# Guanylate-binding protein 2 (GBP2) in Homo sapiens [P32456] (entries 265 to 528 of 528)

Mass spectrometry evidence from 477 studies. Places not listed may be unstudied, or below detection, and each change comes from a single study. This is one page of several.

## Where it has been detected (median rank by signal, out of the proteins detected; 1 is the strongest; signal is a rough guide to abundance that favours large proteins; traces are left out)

- MCF10A cells | no. 4100 of 8300 (2 studies, 3500 to 4700)
- transplanted colon organoids | no. 3100 of 4700 (1 study)
- renal proximal tubular epithelial cells (Homo sapiens with BK polyomavirus) | no. 3900 of 7500 (1 study)
- cancer cell lines | no. 3700 of 6600 (1 study)
- PC-3 cells | no. 4100 of 7900 (2 studies, 2900 to 5300)
- U251 cells | no. 3400 of 5200 (1 study)
- bone marrow mesenchymal stromal cells | no. 3600 of 5800 (1 study)
- interventricular septum | no. 3400 of 5400 (1 study)
- K562 cells | no. 4200 of 8200 (4 studies, 3900 to 5600)
- myocardium | no. 3600 of 6000 (1 study)
- fibroblasts | no. 3900 of 6800 (1 study)
- peripheral blood AML blasts | no. 3500 of 5500 (1 study)
- right atrium | no. 3400 of 5200 (1 study)
- KG-1 cells | no. 3700 of 6000 (1 study)
- SK-N-BE(2) cells | no. 3700 of 6000 (1 study)
- OPM-2 cells | no. 4300 of 8100 (1 study)
- A549 cells | no. 4200 of 7500 (7 studies, 1700 to 5300)
- liver sinusoidal endothelial cells | no. 4000 of 6800 (1 study)
- cultured breast cell line | no. 4100 of 6900 (1 study)
- peripheral blood leukemia cells | no. 3700 of 5600 (3 studies, 2200 to 3800)
- exocrine pancreas parenchyma | no. 3800 of 5900 (1 study)
- HFFF2 cells (Homo sapiens with Human betaherpesvirus 5) | no. 4100 of 6800 (1 study)
- giant cell tumor of bone cells | no. 4200 of 7000 (1 study)
- glioma stem cells | no. 4600 of 8500 (2 studies, 2200 to 6900)
- hepatic stellate cells | no. 4000 of 6400 (1 study)
- KBM-7 cells | no. 4400 of 7500 (1 study)
- left atrium | no. 3700 of 5300 (1 study)
- enteroids | no. 4000 of 6300 (1 study)
- OCI-AML5 cells | no. 3900 of 5900 (1 study)
- MDA-MB-231-LM2 cells | no. 3800 of 5600 (1 study)
- SET-2 cells | no. 4000 of 5900 (1 study)
- HL-60 cells | no. 3900 of 5900 (1 study)
- vertebra | no. 3900 of 5700 (1 study)
- proximal tubular epithelial cells | no. 4100 of 6400 (1 study)
- colorectal cancer organoids | no. 4200 of 6400 (1 study)
- iPSC-derived myoblasts | no. 4000 of 5700 (1 study)
- DLD-1 cells | no. 4500 of 7100 (2 studies, 3000 to 5900)
- U2OS cells | no. 4400 of 6700 (3 studies, 2300 to 5800)
- SEM cells | no. 4800 of 8100 (1 study)
- MM1 cells | no. 4300 of 6400 (2 studies, 4100 to 4600)
- colon organoids | no. 4700 of 7500 (1 study)
- Huh7 cells | no. 4900 of 8200 (5 studies, 2300 to 5500)
- SNU-423 cells | no. 4400 of 6600 (1 study)
- LNCaP AI cells | no. 4500 of 6700 (1 study)
- HepG2 cells | no. 5100 of 8200 (4 studies, 4300 to 5400)
- MD55A3 cells | no. 5000 of 7700 (1 study)
- left ventricle | no. 4600 of 6700 (2 studies, 4200 to 5100)
- OCI-Ly1 cells | no. 5100 of 7900 (1 study)
- cholangiocytes | no. 4900 of 7500 (1 study)
- NCI-H929 cells | no. 5300 of 8500 (1 study)
- iPSC-derived cardiomyocytes | no. 6300 of 11000 (1 study)
- BLM cells | no. 5300 of 7700 (1 study)
- PANC-1 cells | no. 5800 of 8600 (1 study)
- SK-MEL-28 cells | no. 6500 of 11000 (1 study)
- cultured cancer cells | no. 5800 of 8300 (1 study)

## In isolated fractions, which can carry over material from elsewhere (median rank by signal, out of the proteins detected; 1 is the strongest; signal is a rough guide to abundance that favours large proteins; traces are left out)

- nasal epithelial cells, mucus | no. 1100 of 4000 (1 study)
- bronchial epithelial cells, mucus | no. 1200 of 4000 (1 study)

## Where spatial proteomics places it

- cytosol | NCI-H2009 cells, SGBS adipocytes, SGBS preadipocytes
- cytoplasm | liver

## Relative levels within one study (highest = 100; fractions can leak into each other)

- autonomic ganglia cancer cell lines 100, central nervous system cancer cell lines 86, thyroid cancer cells 73, kidney cancer cell lines 65, down to bone cancer cell lines 15
- HCC70 cells 100, HCC1937 cells 27, BT-549 cells 24, HCC1954 cells 24, down to SK-BR-3 cells 12
- BT-20 cells 100, HCC38 cells 61, MDA-MB-157 cells 49, MCF7 cells 43, down to CAL-51 cells 21
- MDA-MB-468 cells 100, MDA-MB-231 cells 93, HCC1937 cells 50, BT-549 cells 49, down to HCC2157 cells 28
- foreskin fibroblasts 100, induced pluripotent stem cells 10, embryoid bodies 8
- KG-1a cells 100, EOL-1 cells 57, KG-1 cells 31, NB4 cells 30, down to MV4-11 cells 8
- A375 cells 100, SK-MEL-1 cells 31, RPMI-7951 cells 31, SK-MEL-3 cells 18, down to G-361 cells 4
- TALL-104 cells 100, MHH-CALL-2 cells 78, CCRF-SB cells 61, SUP-B15 cells 58, down to COG-LL-402h cells 3
- HUVEC 100, iPSC-derived endothelial cells 22
- SNU-387 cells 100, PLC/PRF/5 cells 62, HuH-1 cells 27, HepG2 cells 8, down to SNU-182 cells 2
- NCI-H1975 cells 100, A431 cells 60, LPS141 cells 58, BLM cells 16, down to MCF7 cells 9
- HPAC cells 100, AsPC-1 cells 21, Panc 10.05 cells 17, MIA PaCa-2 cells 1, down to SW1990 cells 1
- GIN8 cells membranes 100
- KURAMOCHI cells 100, NIH:OVCAR-3 cells 55, OVSAHO cells 33
- NOMO-1 cells 100, MOLM-16 cells 37, K562 cells 9

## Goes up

- human 1BR3-hTERT immortalized fibroblasts; 6 Gy irradiation (48 h) vs untreated, in PBRM1 knockout cells: 1.4x (n=2)
- human A431 epidermoid carcinoma cells; gefitinib (48 h) vs untreated, both with control siRNA: 1.6x (n=3)
- human A549 lung adenocarcinoma cells; bleomycin (60 ug/mL, 72 h) vs DMSO control: 1.6x (n=5)
- human A549 cells; influenza A virus infection (18 h) vs mock: 1.8x (n=3)
- human A549 lung carcinoma cells; cisplatin vs dimethylformamide vehicle: 2.1x (n=5)
- human A549 lung epithelial cells carrying an ISG15-promoter Renilla reporter (AIR cells); IFN-beta deltaS13 10x vs mock: 2.5x (n=3)
- human A549-ACE2 cells; SARS-CoV-2 infection (24 h) vs uninfected: 1.5x (n=2)
- human A673 Ewing sarcoma cells with doxycycline-inducible EWSR1-FLI1 shRNA; doxycycline-induced EWSR1-FLI1 knockdown vs untreated: 2.5x (n=3)
- human ALL-SIL T-cell acute lymphoblastic leukemia cells; triciribine (6 h) vs DMSO (6 h): 1.4x (n=4)
- human acute myeloid leukaemia cells; TGS1 knockdown vs control shRNA: quantified only in TGS1 knockdown (n=3)
- cultured human aortic endothelial cells; interferon gamma vs untreated: 15x (n=2)
- primary human brain astrocytes cultured from healthy cortical tissue; SARS-CoV-2 infection vs mock: 1.5x (n=3)
- primary B cells isolated from human peripheral blood and cultured; EBV infection (2 days) vs uninfected: 1.3x (n=3)
- primary B cells isolated from human peripheral blood and cultured; EBV infection (4 days) vs uninfected: 1.7x (n=3)
- primary B cells isolated from human peripheral blood and cultured; EBV infection (7 days) vs uninfected: 1.7x (n=3)
- primary B cells isolated from human peripheral blood and cultured; EBV infection (14 days) vs uninfected: 2x (n=3)
- purified blood neutrophil granulocytes from humans; chronic granulomatous disease vs healthy: 2.3x (n=5)
- human blood outgrowth endothelial cells grown in culture; interferon gamma vs untreated: 10x (n=3)
- high-abundance-protein-depleted serum from adult humans; COVID-19 patients vs healthy controls: 1.5x (n=7)
- concentrated conditioned medium of human bone marrow-derived multipotent stromal cells cultured in serum-free medium; CHIR99021 plus IFN-gamma vs untreated: quantified only in CHIR + IFN-gamma (n=4)
- cultured human brain endothelial cells; interferon gamma vs untreated: 14x (n=3)
- surgically resected breast tissue from patients with triple-negative breast cancer; triple-negative breast tumor vs matched adjacent non-tumor tissue: 1.9x (n=9)
- human BT474 breast cancer cells; 20 µM E2 vs untreated: 1.6x (n=4)
- human Caco-2 cells; TNFa-mix vs untreated: 9.4x (n=6)
- human Calu-3 cells; SARS-CoV-2 infection (24 h) vs mock: 1.7x (n=3)
- cultured human cardiac endothelial cells; interferon gamma vs untreated: 12x (n=3)
- engineered cardiac microtissues from human embryonic stem cell-derived cardiomyocytes and fibroblasts; hESC-macrophage engraftment vs no macrophages, day 3: 1.6x (n=7)
- human CD4+ T cells isolated from peripheral blood; anti-CD3/CD28 activation (12 h) vs unstimulated: 2.6x (n=3)
- human CHLA-10 Ewing sarcoma cells with doxycycline-inducible EWSR1-FLI1 shRNA; doxycycline-induced EWSR1-FLI1 knockdown vs untreated: 2.6x (n=3)
- human CHLA-25 Ewing sarcoma cells with doxycycline-inducible EWSR1-ERG shRNA; doxycycline-induced EWSR1-ERG knockdown vs untreated: 1.7x (n=3)
- colon mucosa from surgical resections of humans; inflamed Crohn's disease vs non-IBD control: 2.2x (n=8)
- colorectal cancer patient-derived organoid cells expanded in culture; interferon gamma (600 ng/ml, 48 h) vs DMSO vehicle control: 20x (n=3)
- cultured human cells; FBL knockdown vs scrambled control, 48 h: 2.1x (n=3)
- cultured human cells; FBL knockdown vs scrambled control, 96 h: 2.2x (n=3)
- secreted proteins in conditioned medium of cultured human cells; STM METTL3 inhibitor vs DMSO: 1.3x (n=4)
- pan-cytokeratin-positive keratinocytes laser-microdissected from FFPE skin biopsies of people; DRESS vs healthy skin: 2x (n=5)
- pan-cytokeratin-positive keratinocytes laser-microdissected from FFPE skin biopsies of people; toxic epidermal necrolysis vs healthy skin: 2.3x (n=5)
- esophageal biopsies from people; active eosinophilic esophagitis vs controls without active disease: 1.8x (n=15)
- human EW-1 Ewing sarcoma cells with doxycycline-inducible EWSR1-FLI1 shRNA; doxycycline-induced EWSR1-FLI1 knockdown vs untreated: 1.8x (n=3)
- human EW-22 Ewing sarcoma cells with doxycycline-inducible EWSR1-FLI1 shRNA; doxycycline-induced EWSR1-FLI1 knockdown vs untreated: 1.6x (n=3)
- human EW-3 Ewing sarcoma cells with doxycycline-inducible EWSR1-ERG shRNA; doxycycline-induced EWSR1-ERG knockdown vs untreated: 3.7x (n=3)
- human EW-7 Ewing sarcoma cells with doxycycline-inducible EWSR1-FLI1 shRNA; doxycycline-induced EWSR1-FLI1 knockdown vs untreated: 2.2x (n=3)
- microdissected parenchymal regions of pancreas from pancreatic ductal adenocarcinoma patients; neoplastic parenchyma vs histologically healthy acinar parenchyma: 3.6x (n=9)
- human gingival fibroblasts cultured in vitro; HSV-1 infection 36 h vs 0 h: 2.1x (n=3)
- human gingival fibroblasts cultured in vitro; HSV-1 infection 48 h vs 0 h: 2.3x (n=3)
- human gingival fibroblasts cultured in vitro; HSV-1 infection 72 h vs 0 h: 2.3x (n=3)
- human GSC456 glioblastoma stem cells; YRDC knockdown vs control knockdown, both in high threonine medium: 2.2x (n=4)
- human Hap1 cells; chloroquine vs untreated: 2x (n=2)
- human HCC827 lung adenocarcinoma cells; gefitinib-resistant HCC827/GR vs parental HCC827: 1.9x (n=3)
- human HL-60 clone 15 cells; sodium butyrate (0.5 mM, 5 days) vs undifferentiated: 2.2x (n=4)
- human HL-60 clone 15 cells; sodium butyrate plus IL-5 (5 days) vs undifferentiated: 2.8x (n=4)
- cultured human umbilical vein endothelial cells; interferon gamma vs untreated: 9.7x (n=3)
- proliferative early-passage human IMR90 lung fibroblasts; DMAG-17 (3 days) vs untreated: 3.9x (n=3)
- induced hepatocytes differentiated from human iPSCs in culture vs human induced pluripotent stem cells; induced hepatocytes vs iPSCs, both control: quantified only in iHep control (n=5)
- H9 human embryonic stem cells differentiating into induced neurons by NGN2 induction; day 1 vs day 0 of neuronal differentiation: 6.1x (n=2)
- H9 human embryonic stem cells differentiating into induced neurons by NGN2 induction; day 2 vs day 0 of neuronal differentiation: 5.6x (n=2)
- H9 human embryonic stem cells differentiating into induced neurons by NGN2 induction; day 4 vs day 0 of neuronal differentiation: 6x (n=2)
- H9 human embryonic stem cells differentiating into induced neurons by NGN2 induction; day 6 vs day 0 of neuronal differentiation: 3.1x (n=2); this study has 3 more such comparisons
- small extracellular vesicles from the supernatant of human iPSC-derived astrocytes; TNFα and IL-1β stimulation (7 days) vs unstimulated: quantified only in TNFα+IL-1β D7 (n=5)
- small extracellular vesicles from the supernatant of human iPSC-derived astrocytes; TNFα and IL-1β stimulation (14 days) vs unstimulated: quantified only in TNFα+IL-1β D14 (n=5)
- human iPSC-derived cardiomyocytes; day 60 vs day 5 of maturation, wild type: quantified only in WT day 60 flat (n=3)
- human iPSC-derived cardiomyocytes; day 60 vs day 5 of maturation, cTnC D65A mutant: quantified only in D65A day 60 flat (n=3)
- human iPSC-derived endothelial cells vs human induced pluripotent stem cells; iPSC-derived endothelial cells (day 21) vs undifferentiated iPSCs: quantified only in iEC (n=3)
- macrophages differentiated from human induced pluripotent stem cells; IFNγ plus LPS vs IL-4 (48 h): quantified only in M1 IFNγ+LPS (n=3)
- human iPSC-derived macrophages (KOLF2 line) differentiated in culture; LPS (6 h) vs unstimulated: 2.4x (n=3)
- human iPSC-derived macrophages (KOLF2 line) differentiated in culture; LPS (24 h) vs unstimulated: 5.4x (n=3)
- human Ff-I01 iPSCs differentiated into hepatocyte-like cells in 2D culture; day 11 of differentiation vs day 0 iPSCs: 3.2x (n=3)
- human Ff-I01 iPSCs differentiated into hepatocyte-like cells in 2D culture; day 13 of differentiation vs day 0 iPSCs: 3.5x (n=3)
- human Ff-I01 iPSCs differentiated into hepatocyte-like cells in 2D culture; day 17 of differentiation vs day 0 iPSCs: 11x (n=2)
- human Ff-I01 iPSCs differentiated into hepatocyte-like cells in 2D culture; day 21 of differentiation vs day 0 iPSCs: 44x (n=3)
- human jejunal enteroids derived from adult stem cells; basal-out suspension culture vs Matrigel culture, both in differentiation medium for 6 days: 6.1x (n=4)
- human jejunal enteroids derived from adult stem cells; apical-out suspension culture vs Matrigel culture, both in differentiation medium for 6 days: 15x (n=4)
- human JMSU1 bladder cancer cells; erdafitinib-resistant vs parental: 1.6x (n=3)
- human K562 chronic myeloid leukemia cells and their imatinib-resistant derivative ImR; imatinib-resistant ImR vs parental K562, both drug-free: 1.9x (n=4)
- human KASUMI-2 acute lymphoblastic leukemia cells; triciribine (24 h) vs DMSO (24 h): 1.4x (n=4)
- cultured human kidney endothelial cells; interferon gamma vs untreated: 11x (n=3)
- immortalized human KM155C25 skeletal muscle satellite cells; differentiation day 1 (24 h) vs proliferating myoblasts (day -1): 1.9x (n=3)
- immortalized human KM155C25 skeletal muscle satellite cells; differentiation day 2 (48 h) vs proliferating myoblasts (day -1): 2.1x (n=3)
- immortalized human KM155C25 skeletal muscle satellite cells; differentiation day 3 (72 h) vs proliferating myoblasts (day -1): 2.1x (n=3)
- immortalized human KM155C25 skeletal muscle satellite cells; differentiation day 4 (96 h) vs proliferating myoblasts (day -1): 2.2x (n=3)
- liver tissue from patients with hepatocellular carcinoma; hepatocellular carcinoma tumor vs adjacent non-tumor tissue: 3.7x (n=124)
- liver tissue of hepatocellular carcinoma patients; hepatocellular carcinoma tumor vs matched adjacent non-tumor tissue: 6.2x (n=8)
- formalin-fixed paraffin-embedded liver tissue from patients with hepatocellular carcinoma; lymphocyte-rich hepatocellular carcinoma vs adjacent normal tissue: 7.5x (n=13)
- immune cell-depleted cell pellets (tumor, hepatocyte and stromal cells) from liver tissue of patients with hepatocellular carcinoma; hepatocellular carcinoma tumor vs adjacent non-tumorous liver: 4x (n=29)
- RIPA-soluble protein fraction of human liver tissue; severe alcohol-related hepatitis vs healthy liver: 2.5x (n=11)
- RIPA-soluble protein fraction of human liver tissue; severe alcohol-related hepatitis vs alcohol-related cirrhosis: 1.7x (n=12)
- liver tissue of adults; autoimmune hepatitis vs metabolic dysfunction-associated steatotic liver disease: 1.8x (n=15)
- cultured human liver endothelial cells; interferon gamma vs untreated: 10x (n=3)
- human LNCaP cells grown in charcoal-stripped serum medium; 10 nM R1881 vs ethanol vehicle: 1.6x (n=3)
- human LNCaP cells; compound T (48 h) vs DMSO: 2.3x (n=3)
- cultured human lung endothelial cells; interferon gamma vs untreated: 10x (n=3)
- monocyte-derived myeloid cells from healthy human blood donors vs monocytes from healthy human blood donors; M1 macrophages vs monocytes: 8.5x (n=3)
- human MCF10A cells; TGF-β1 (10 days) vs untreated: 2.7x (n=2)
- human MCF7 breast cancer cells; long-term estrogen-deprived (LTED) vs parental, both serum-starved and unstimulated: 1.7x (n=3)
- human MCF7 breast cancer cells; long-term estrogen-deprived (LTED) cells in their own estrogen-free medium vs parental cells in normal medium: 3.5x (n=3)
- human MCF7 breast cancer cells; long-term estrogen deprivation vs parental regular medium: 3x (n=3)
- human MD55A3 melanoma cells; IFNγ (250 U/ml, 48 h) vs untreated: 89x (n=2)
- human MDA-MB-231 breast cancer cells; palbociclib (7 days) vs DMSO, in serum-containing medium: 1.7x (n=2)
- human MDA-MB-231 breast cancer cells; palbociclib (7 days) vs DMSO, serum-free medium for the last 24 h: 1.4x (n=3)
- human MDA-MB-231 breast cancer cells vs human MCF-10A breast epithelial cells; MDA-MB-231 triple-negative breast cancer cells vs non-tumorigenic MCF-10A cells: 16x (n=9)
- human MHH-ES-1 Ewing sarcoma cells with doxycycline-inducible EWSR1-FLI1 shRNA; doxycycline-induced EWSR1-FLI1 knockdown vs untreated: 6.5x (n=3)
- in vitro polarized macrophages derived from blood monocytes of healthy donors; M1 polarization (LPS + IFN-gamma) vs M2 polarization (IL-4 + IL-13): 5.5x (n=3)
- monocyte-derived myeloid cells from healthy human blood donors; CAF-induced MDSC vs immature dendritic cells: 2.2x (n=3)
- human NCI-H1944 lung adenocarcinoma cells; IFN-γ (24 h) vs no IFN-γ, both with negative control siRNA: 3.1x (n=3)
- human NCI-H1944 lung adenocarcinoma cells; IFN-γ (48 h) vs no IFN-γ, both with negative control siRNA: 3.4x (n=3)
- human NCI-H1944 lung adenocarcinoma cells; IFN-γ (24 h) vs no IFN-γ, both with PTP4A1 siRNA: 2.7x (n=3)
- human NCI-H1944 lung adenocarcinoma cells; IFN-γ (48 h) vs no IFN-γ, both with PTP4A1 siRNA: 2.5x (n=3)
- purified blood neutrophils from humans; sickle cell disease vs healthy: 4.1x (n=4)
- human epithelial ovarian cancer cells; re-adherent cells vs spheroids: 1.6x (n=3)
- human PANC-1 pancreatic cancer cells; RMC-7977 (168 h) vs DMSO: 1.8x (n=3)
- human pancreatic ductal adenocarcinoma cells; sotorasib (3 days) vs DMSO: 1.6x (n=3)
- human pancreatic ductal adenocarcinoma cells; sotorasib (5 days) vs DMSO: 1.8x (n=3)
- human PC-3 prostate cancer cells; long-term zinc treatment vs untreated: 2.2x (n=3)
- human RD-ES Ewing sarcoma cells with doxycycline-inducible EWSR1-FLI1 shRNA; doxycycline-induced EWSR1-FLI1 knockdown vs untreated: 2.3x (n=3)
- primary human retinal endothelial cells; miR-143 mimic vs scrambled control miRNA: 1.8x (n=4)
- human RH-1 Ewing sarcoma cells with doxycycline-inducible EWSR1-FLI1 shRNA; doxycycline-induced EWSR1-FLI1 knockdown vs untreated: 2x (n=3)
- human RPE1 cells arrested in G1 with palbociclib; palbociclib 6 days vs 2 days: 2.2x (n=3)
- human RPE1 cells arrested in G1 with palbociclib; palbociclib alone (enlarged) vs palbociclib plus Torin1 for 6 days: 3.3x (n=3)
- human SEM B-cell acute lymphoblastic leukemia cells carrying an auxin-inducible degron on CTCF; CTCF degradation by IAA (24 h) vs untreated: 1.7x (n=3)
- human SEM B-cell acute lymphoblastic leukemia cells carrying an auxin-inducible degron on CTCF; CTCF degradation by IAA (48 h) vs untreated: 2.3x (n=3)
- human SH-SY5Y neuroblastoma cells; differentiation for 10 days vs undifferentiated, wild type: 1.5x (n=3)
- human SK-ES-1 Ewing sarcoma cells with doxycycline-inducible EWSR1-FLI1 shRNA; doxycycline-induced EWSR1-FLI1 knockdown vs untreated: 4.1x (n=3)
- full-thickness skin biopsies from leg wounds of healthy older adults; 2 days after wounding vs 1 day after wounding: 1.4x (n=14)
- full-thickness skin biopsies from leg wounds of healthy older adults; 7 days after wounding vs 1 day after wounding: 1.3x (n=14)
- human SKOV3-IP1 ovarian cancer cells; 500 nM decitabine vs untreated: 2x (n=3)
- human SU-DHL-6 diffuse large B cell lymphoma cells; EZH2 inhibitor vs DMSO: 5x (n=4)
- human SU-DHL-6 diffuse large B cell lymphoma cells; DOT1L inhibitor plus EZH2 inhibitor vs DMSO: 4.5x (n=4)
- human SW1222 colorectal cancer cells; hypoxia vs normoxia, both at pH 6.4: 2.9x (n=3)
- human TC-32 Ewing sarcoma cells with doxycycline-inducible EWSR1-FLI1 shRNA; doxycycline-induced EWSR1-FLI1 knockdown vs untreated: 2.1x (n=3)
- human THP-1 monocytic cells; 40 nM bis-HTE-dd-cGAMP for 18 h vs untreated: 3x (n=4)
- PMA-differentiated human THP-1 macrophages; heat-inactivated MVA (12 h) vs mock-infected (12 h): 4.5x (n=2)
- PMA-differentiated human THP-1 macrophages; LPS + IFNγ (48 h) vs PBS control: 47x (n=4)
- secretome (serum-free conditioned medium) of PMA-differentiated human THP-1 macrophages; M1 polarization (LPS + IFN-γ, 24 h) vs resting M0, serglycin knockout cells: quantified only in KO M1 (n=3)
- human U251 glioblastoma cells under continuous temozolomide treatment; temozolomide for 6 days vs untreated: 1.5x (n=5)
- human U251 glioblastoma cells under continuous temozolomide treatment; temozolomide for 10 days vs untreated: 1.5x (n=5)
- human U251 glioblastoma cells under continuous temozolomide treatment; temozolomide for 13 days vs untreated: 1.7x (n=5)
- human U-2 OS osteosarcoma cells; CPSF6 knockdown vs non-silencing control, both at 37 °C: 2.4x (n=4)
- human U-2 OS osteosarcoma cells; CPSF6 knockdown vs non-silencing control, both at 39 °C: 1.8x (n=4)
- human U-2 OS osteosarcoma cells; 32 °C vs 37 °C in non-silencing control cells: 1.7x (n=4)
- human U-2 OS osteosarcoma cells; IFN-γ (24 h) vs untreated control at 24 h: 22x (n=3)
- urothelial bladder cancer tissue from patients; stage T2-T3 grade 3 vs stage Ta grade 1 tumours: 8.8x (n=6)

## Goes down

- human 22Rv1 prostate cancer cells vs human RWPE-1 benign prostate epithelial cells; 22Rv1 prostate cancer cells vs benign RWPE-1 cells, both in MEM: quantified only in RWPE-1 MEM (n=3)
- human A375 melanoma cells; BRAF inhibitor-resistant vs sensitive A375 cells: quantified only in Sensitive (n=3)
- human A375 melanoma cells; riboflavin-deficient vs 1 µM riboflavin medium, 144 h: 1.9x (n=5)
- human A375 melanoma cells; CR-1-31-B (10 nM, 36 h) vs DMSO: 2.1x (n=4)
- BRAF-inhibitor-resistant human A375R melanoma cells selected with PLX4032 vs human A375 melanoma cells; BRAF-inhibitor-resistant A375R vs parental A375, both DMSO-treated: 3x (n=4)
- primary human coronary artery endothelial cells cultured for 7 days; 1% O2 vs 20% O2 for 7 days: 2.4x (n=5)
- 3D spheroids of primary human hepatocytes; serum-free substitute vs fetal bovine serum at seeding, 1 week culture: 1.9x (n=4)
- human HepG2 cells; JMJD5 knockout vs wild type: 1.6x (n=3)
- human embryonic stem cell-derived skeletal muscle myotubes (GENEA016 line) differentiated in culture; testosterone, follistatin and myokine cocktail combined vs untreated: 1.6x (n=3)
- human HT-1080 cells; NCGC-6782 (1 µM, 24 h) vs DMSO: 6.1x (n=4)
- proliferative early-passage human IMR90 lung fibroblasts; Inflachromene (5 days) vs untreated: 2.3x (n=3)
- human induced pluripotent stem cells 201B7 vs human dermal fibroblasts HDF1388 in culture; iPSC 201B7 vs parental dermal fibroblasts: quantified only in Fibroblasts (n=3)
- human JeKo-1 mantle cell lymphoma cells with CRISPR activation; RNF19B activation vs non-targeting control, both after CTL019 CAR-T cells: 8.3x (n=3)
- human LNCaP prostate cancer cells vs human RWPE-1 benign prostate epithelial cells; LNCaP prostate cancer cells vs benign RWPE-1 cells, both in MEM: quantified only in RWPE-1 MEM (n=3)
- human macrophages cultured on type I collagen; M2a vs M1 polarization, both in 2D culture: 12x (n=2)
- human MCF7 breast cancer cells; tamoxifen-resistant (TAMR) cells with 4-hydroxytamoxifen vs parental cells in normal medium: 2x (n=3)
- serum-free culture medium of human MDA-MB-231 breast cancer cells; palbociclib (7 days) vs DMSO: 1.4x (n=3)
- human MDA-MB-231 breast cancer cells; actinomycin D (18 h) vs untreated: 1.5x (n=5)
- human MDA-MB-231 breast cancer cells; BMH-21 (18 h) vs untreated: 2.2x (n=5)
- human MDA-MB-231 triple-negative breast cancer cells; TR-57 (150 nM, 48 h) vs DMSO vehicle: 2.1x (n=11)
- primary human monocyte-derived macrophages differentiated in vitro from blood CD14+ monocytes; M2a (M-CSF, then IL-4 and IL-13) vs M1 (GM-CSF, then LPS and IFN-γ): 5.5x (n=4)
- primary human monocyte-derived macrophages differentiated in vitro from blood CD14+ monocytes; M2c (M-CSF, then IL-10) vs M1 (GM-CSF, then LPS and IFN-γ): 2.9x (n=4)
- conditioned medium of immortalized Duchenne muscular dystrophy human myotubes; TGFb1 (20 ng/ml, 5 h) vs untreated, both with SETDB1 knockdown: 3.1x (n=3)
- primary human hepatocytes in culture; interleukin-6 plus diclofenac vs interleukin-6 alone (6 h): 1.5x (n=3)
- human RPE1 cells arrested in G1 with palbociclib; enlarged cells vs contact-inhibited cells, both in palbociclib for 6 days: 1.6x (n=3)
- human RWPE-1 benign prostate epithelial cells; KSFM vs MEM culture medium in RWPE-1 cells: 2.5x (n=3)
- in vitro differentiated human SGBS adipocytes; 10 µM TBBPA vs DMSO (8 days): 2.6x (n=4)
- in vitro differentiated human SGBS adipocytes; 10 µM TCBPA vs DMSO (8 days): 2.3x (n=4)
- human SUM159 breast cancer cells; MZ1-resistant vs parental: 3.5x (n=4)
- in vitro stimulated primary human T cells; chronic vs acute stimulation at day 8: 1.7x (n=3)
- PMA-differentiated human THP-1 macrophages; MVA infection (12 h) vs mock-infected (12 h): 1.4x (n=2)
- PMA-differentiated human THP-1 macrophages; MVA infection with cytosine arabinoside (12 h) vs mock-infected (12 h): 1.4x (n=2)
- PMA-differentiated human THP-1 macrophages stimulated with LPS and IFNγ for 3 h; 2-bromopalmitate vs DMSO vehicle: 2.1x (n=3)
- PMA-differentiated human THP-1 macrophages; fucoidan (50 µg/ml) vs no fucoidan, both M1-like polarized: 2x (n=3)

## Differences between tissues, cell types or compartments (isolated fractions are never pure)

- archival FFPE triple-negative breast cancer tissue, laser-microdissected cellular neighborhoods; immune-enriched vs tumor-enriched cellular neighborhood: 2x higher (n=4)
- Homo sapiens CD4+ T cells; nucleus vs cytosol, resting cells: 5.6x lower (n=3)
- Homo sapiens CD4+ T cells; membrane/organelle fraction vs cytosol, resting cells: 3.5x lower (n=3)
- Homo sapiens; CD8+ T cells vs B cells: quantified only in CD8 T cells (n=4)
- laser-microdissected epithelial cells from human fallopian tube lesions and high-grade serous carcinoma; FOXJ1-positive vs FOXJ1-negative epithelium: 1.7x lower (n=25)
- Homo sapiens; fibroblasts vs iPSCs: 10x higher (n=3)
- Homo sapiens; immortalized HCMEC/D3 cells vs primary HBMVEC: 4.2x lower (n=3)
- Homo sapiens; HUVECs vs iPSCs: quantified only in HUVEC (n=3)
- Homo sapiens; KURAMOCHI vs OVSAHO cells: 3x higher (n=6)
- Homo sapiens; KURAMOCHI vs NIHOVCAR3 cells: 1.8x higher (n=6)
- Homo sapiens; low-density vs normal-density neutrophils, both from G-CSF-treated donors: 15x lower (n=6)
- Homo sapiens; monocytes vs CD8+ T cells: 3.1x lower (n=4)
- Homo sapiens; regulatory T cells vs conventional CD4+ T cells: 1.6x higher (n=3)
- Homo sapiens; fibroblast-like synoviocytes vs mesenchymal stromal cells: 4.4x higher (n=5)